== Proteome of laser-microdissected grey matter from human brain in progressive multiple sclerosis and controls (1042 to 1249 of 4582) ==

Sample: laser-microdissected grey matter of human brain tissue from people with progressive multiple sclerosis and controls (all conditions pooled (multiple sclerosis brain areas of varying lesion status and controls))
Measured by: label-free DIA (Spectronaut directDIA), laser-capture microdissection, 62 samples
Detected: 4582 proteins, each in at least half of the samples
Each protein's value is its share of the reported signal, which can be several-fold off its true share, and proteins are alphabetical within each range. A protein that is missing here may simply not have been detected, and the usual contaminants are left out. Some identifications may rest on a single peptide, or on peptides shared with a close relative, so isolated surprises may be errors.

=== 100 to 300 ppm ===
ACOT1 – Acyl-coenzyme A thioesterase 1
ACSF2 – Medium-chain acyl-CoA ligase ACSF2, mitochondrial
ACSL6 – Long-chain-fatty-acid--CoA ligase 6
ACTN2 – Alpha-actinin-2
ACYP1 – Acylphosphatase-1
ACYP2 – Acylphosphatase-2
ADK – Adenosine kinase
AGAP3 – Arf-GAP with GTPase, ANK repeat and PH domain-containing protein 3
AGL – Glycogen debranching enzyme
AGT – Angiotensinogen
AP1B1 – AP-1 complex subunit beta-1
APEX1 – DNA repair nuclease/redox regulator APEX1
ARHGEF2 – Rho guanine nucleotide exchange factor 2
ATCAY – Caytaxin
ATP6V1D – V-type proton ATPase subunit D
BCL2L13 – Bcl-2-like protein 13
BRSK1 – Serine/threonine-protein kinase BRSK1
CA4 – Carbonic anhydrase 4
CAMK1D – Calcium/calmodulin-dependent protein kinase type 1D
CAMKK1 – Calcium/calmodulin-dependent protein kinase kinase 1
CAMKV – CaM kinase-like vesicle-associated protein
CCDC6 – Coiled-coil domain-containing protein 6
CCT5 – T-complex protein 1 subunit epsilon
CD200 – OX-2 membrane glycoprotein
CD81 – CD81 antigen
CD99L2 – CD99 antigen-like protein 2
CDH2 – Cadherin-2
CDS2 – Phosphatidate cytidylyltransferase 2
CHL1 – Neural cell adhesion molecule L1-like protein
CLIC4 – Chloride intracellular channel protein 4
CMAS – N-acylneuraminate cytidylyltransferase
CPLX1 – Complexin-1
CPNE6 – Copine-6
CSNK2A1 – Casein kinase II subunit alpha
CUTA – Protein CutA
CYB5R1 – NADH-cytochrome b5 reductase 1
CYRIA – CYFIP-related Rac1 interactor A
DBNL – Drebrin-like protein
DDX1 – ATP-dependent RNA helicase DDX1
DDX5 – Probable ATP-dependent RNA helicase DDX5
DDX6 – Probable ATP-dependent RNA helicase DDX6
DGKI – Diacylglycerol kinase
DIRAS1 – GTP-binding protein Di-Ras1
DLGAP1 – Disks large-associated protein 1
DNAJA1 – DnaJ homolog subfamily A member 1
DNAJB6 – DnaJ homolog subfamily B member 6
DNM2 – Dynamin-2
DPP10 – Inactive dipeptidyl peptidase 10
DTNA – Dystrobrevin alpha
DUT – Deoxyuridine 5'-triphosphate nucleotidohydrolase, mitochondrial
ECH1 – Delta(3,5)-Delta(2,4)-dienoyl-CoA isomerase, mitochondrial
EEF1B2 – Elongation factor 1-beta
EIF2S1 – Eukaryotic translation initiation factor 2 subunit 1
EIF3J – Eukaryotic translation initiation factor 3 subunit J
EPDR1 – Mammalian ependymin-related protein 1
EPN1 – Epsin-1
ERH – Enhancer of rudimentary homolog
ERLIN2 – Erlin-2
ERP29 – Endoplasmic reticulum resident protein 29
ESYT1 – Extended synaptotagmin-1
EXOC4 – Exocyst complex component 4
FAHD1 – Oxaloacetate tautomerase FAHD1, mitochondrial
FARSA – Phenylalanine--tRNA ligase alpha subunit
FKBP8 – Peptidyl-prolyl cis-trans isomerase FKBP8
FLNA – Filamin-A
FSCN1 – Fascin
FSD1L – FSD1-like protein
FUNDC2 – FUN14 domain-containing protein 2
G6PD – Glucose-6-phosphate 1-dehydrogenase
GNB5 – Guanine nucleotide-binding protein subunit beta-5
GNG10 – Guanine nucleotide-binding protein G(I)/G(S)/G(O) subunit gamma-10
GNPDA1 – Glucosamine-6-phosphate deaminase 1
GPRIN1 – G protein-regulated inducer of neurite outgrowth 1
GPS1 – COP9 signalosome complex subunit 1
GSR – Glutathione reductase, mitochondrial
GSS – Glutathione synthetase
H1-2 – Histone H1.2
HACD3 – Very-long-chain (3R)-3-hydroxyacyl-CoA dehydratase 3
HNRNPH3 – Heterogeneous nuclear ribonucleoprotein H3
HNRNPL – Heterogeneous nuclear ribonucleoprotein L
HOMER1 – Homer protein homolog 1
IDH1 – Isocitrate dehydrogenase [NADP] cytoplasmic
IDH3B – Isocitrate dehydrogenase [NAD] subunit beta, mitochondrial
IPO5 – Importin-5
JAM3 – Junctional adhesion molecule C
KCNAB2 – Voltage-gated potassium channel subunit beta-2
KCTD12 – BTB/POZ domain-containing protein KCTD12
KLC1 – Kinesin light chain 1
KRT8 – Keratin, type II cytoskeletal 8
LHPP – Phospholysine phosphohistidine inorganic pyrophosphate phosphatase
LMAN1 – Protein ERGIC-53
LNPK – Endoplasmic reticulum junction formation protein lunapark
LRRC59 – Leucine-rich repeat-containing protein 59
LYNX1 – Ly-6/neurotoxin-like protein 1
MADD – MAP kinase-activating death domain protein
MAOA – Amine oxidase [flavin-containing] A
MATR3 – Matrin-3
MBOAT7 – Membrane-bound acylglycerophosphatidylinositol O-acyltransferase MBOAT7
ME2 – NAD-dependent malic enzyme, mitochondrial
MINK1 – Misshapen-like kinase 1
MKKS – Alternative protein MKKS
MLF2 – Myeloid leukemia factor 2
MRAS – Ras-related protein M-Ras
MT-ATP8 – ATP synthase F(0) complex subunit 8
MTX2 – Metaxin-2
MYL9 – Myosin regulatory light polypeptide 9
NAP1L1 – Nucleosome assembly protein 1-like 1
NAP1L4 – Nucleosome assembly protein 1-like 4
NAXD – ATP-dependent (S)-NAD(P)H-hydrate dehydratase
NDRG3 – Protein NDRG3
NDUFA3 – NADH dehydrogenase [ubiquinone] 1 alpha subcomplex subunit 3
NDUFA6 – NADH dehydrogenase [ubiquinone] 1 alpha subcomplex subunit 6
NDUFB7 – NADH dehydrogenase [ubiquinone] 1 beta subcomplex subunit 7
NDUFV3 – NADH dehydrogenase [ubiquinone] flavoprotein 3, mitochondrial
NONO – Non-POU domain-containing octamer-binding protein
NUCKS1 – Nuclear ubiquitous casein and cyclin-dependent kinase substrate 1
NUDC – Nuclear migration protein nudC
NUDT21 – Cleavage and polyadenylation specificity factor subunit 5
NUTF2 – Nuclear transport factor 2
OAT – Ornithine aminotransferase, mitochondrial
OGT – UDP-N-acetylglucosamine--peptide N-acetylglucosaminyltransferase 110 kDa subunit
ORM2 – Alpha-1-acid glycoprotein 2
PACSIN2 – Protein kinase C and casein kinase substrate in neurons protein 2
PAICS – Bifunctional phosphoribosylaminoimidazole carboxylase/phosphoribosylaminoimidazole succinocarboxamide synthetase
PALM2AKAP2 – PALM2-AKAP2 fusion protein
PCCA – Propionyl-CoA carboxylase alpha chain, mitochondrial
PCDH1 – Protocadherin-1
PCLO – Protein piccolo
PCYT2 – Ethanolamine-phosphate cytidylyltransferase
PDE1A – Dual specificity calcium/calmodulin-dependent 3',5'-cyclic nucleotide phosphodiesterase 1A
PDIA6 – Protein disulfide-isomerase A6
PFDN2 – Prefoldin subunit 2
PGP – Glycerol-3-phosphate phosphatase
PHYHIPL – Phytanoyl-CoA hydroxylase-interacting protein-like
PITPNA – Phosphatidylinositol transfer protein alpha isoform
PLPBP – Pyridoxal phosphate homeostasis protein
PMP2 – Myelin P2 protein
PMPCA – Mitochondrial-processing peptidase subunit alpha
PMPCB – Mitochondrial-processing peptidase subunit beta
PPFIA3 – Liprin-alpha-3
PPME1 – Protein phosphatase methylesterase 1
PPP1R7 – Protein phosphatase 1 regulatory subunit 7
PPP2R1A – Serine/threonine-protein phosphatase 2A 65 kDa regulatory subunit A alpha isoform
PPP2R5C – Serine/threonine-protein phosphatase 2A 56 kDa regulatory subunit gamma isoform
PPP2R5E – Serine/threonine-protein phosphatase 2A 56 kDa regulatory subunit epsilon isoform
PRKACB – cAMP-dependent protein kinase catalytic subunit beta
PSMA3 – Proteasome subunit alpha type-3
PSMB6 – Proteasome subunit beta type-6
PSMC2 – 26S proteasome regulatory subunit 7
PSMC4 – 26S proteasome regulatory subunit 6B
PSMD11 – 26S proteasome non-ATPase regulatory subunit 11
PSPC1 – Paraspeckle component 1
PTPN11 – Tyrosine-protein phosphatase non-receptor type 11
RAB10 – Ras-related protein Rab-10
RAB33A – Ras-related protein Rab-33A
RAB4B – Ras-related protein Rab-4B
RAD23B – UV excision repair protein RAD23 homolog B
RAP1A – Ras-related protein Rap-1A
RGS6 – Regulator of G-protein signaling 6
RHOG – Rho-related GTP-binding protein RhoG
ROCK2 – Rho-associated protein kinase 2
RPL10A – Large ribosomal subunit protein uL1
RPL19 – Large ribosomal subunit protein eL19
RPL26 – Large ribosomal subunit protein uL24
RPL8 – Large ribosomal subunit protein uL2
RPLP0 – Large ribosomal subunit protein uL10
RPLP1 – Large ribosomal subunit protein P1
RPS15A – Small ribosomal subunit protein uS8
RPS26 – Small ribosomal subunit protein eS26
RPTOR – Regulatory-associated protein of mTOR
RTCB – RNA-splicing ligase RtcB homolog
RTN3 – Reticulon-3
S100A6 – Protein S100-A6
SCAI – Protein SCAI
SET – Protein SET
SHANK3 – SH3 and multiple ankyrin repeat domains protein 3
SLC1A4 – Neutral amino acid transporter A
SLC2A1 – Solute carrier family 2, facilitated glucose transporter member 1
SLC44A2 – Choline transporter-like protein 2
SLC6A1 – Sodium- and chloride-dependent GABA transporter 1
SNX1 – Sorting nexin-1
SPARC – SPARC
SRI – Sorcin
SRSF2 – Serine/arginine-rich splicing factor 2
STXBP5 – Syntaxin-binding protein 5
SUGT1 – Protein SGT1 homolog
SULT4A1 – Sulfotransferase 4A1
SWAP70 – Switch-associated protein 70
SYN3 – Synapsin-3
SYNGAP1 – Ras/Rap GTPase-activating protein SynGAP
TFAM – Transcription factor A, mitochondrial
TFG – Protein TFG
TIMM13 – Mitochondrial import inner membrane translocase subunit Tim13
TIMM9 – Mitochondrial import inner membrane translocase subunit Tim9
TMEM163 – Transmembrane protein 163
TNPO1 – Transportin-1
TOMM20 – Mitochondrial import receptor subunit TOM20 homolog
TPD52L2 – Tumor protein D54
TRHDE – Thyrotropin-releasing hormone-degrading ectoenzyme
TRIM28 – Transcription intermediary factor 1-beta
TXN – Thioredoxin
UBQLN1 – Ubiquilin-1
VAMP1 – Vesicle-associated membrane protein 1
VAT1L – Synaptic vesicle membrane protein VAT-1 homolog-like
VCL – Vinculin
VPS4B – Vacuolar protein sorting-associated protein 4B
XRCC5 – X-ray repair cross-complementing protein 5
YTHDF3 – YTH domain-containing family protein 3